**clpX (ATP-dependent Clp protease ATP-binding subunit ClpX), Rhizobium favelukesii**

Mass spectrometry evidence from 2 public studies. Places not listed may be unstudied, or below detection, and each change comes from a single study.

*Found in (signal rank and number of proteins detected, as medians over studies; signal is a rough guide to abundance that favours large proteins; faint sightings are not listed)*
- cultured cells [#280 of 3300 (1 study)]

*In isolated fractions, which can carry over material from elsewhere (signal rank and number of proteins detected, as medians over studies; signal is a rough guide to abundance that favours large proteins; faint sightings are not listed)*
- cultured cells, membranes [#53 of 2800 (1 study)]
- cultured cells, cytosol [#300 of 1800 (1 study)]